Title: Streptomyces albus Transmembrane transporter (SSHG_05234) [D6AWM9]

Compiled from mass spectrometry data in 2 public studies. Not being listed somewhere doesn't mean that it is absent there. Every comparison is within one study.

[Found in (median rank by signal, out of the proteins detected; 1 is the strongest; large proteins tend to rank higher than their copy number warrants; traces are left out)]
* cultured cells	no. 910 of 1800 (2 studies, 540 to 1300)

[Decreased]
* 1 copy of CYP119 vs control strain without CYP119 [Streptomyces albus cultures grown in test tubes for 1 day]: 3.9× (n=6)
* 3 copies of CYP119 vs control strain without CYP119 [Streptomyces albus cultures grown in test tubes for 1 day]: 7.8× (n=6)